Macaca fascicularis GFM1 (Elongation factor G, mitochondrial)

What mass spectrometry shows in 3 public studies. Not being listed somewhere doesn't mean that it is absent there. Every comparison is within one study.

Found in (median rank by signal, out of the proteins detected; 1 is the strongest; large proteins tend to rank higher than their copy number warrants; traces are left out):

liver | no. 2100 of 4300 (1 study)
cerebral cortex | no. 3200 of 5300 (1 study)
spinal cord | no. 3200 of 5200 (1 study)

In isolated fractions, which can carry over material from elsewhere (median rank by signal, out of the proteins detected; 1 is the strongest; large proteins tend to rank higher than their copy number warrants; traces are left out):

cerebral cortex, synaptosomes | no. 1700 of 7900 (1 study)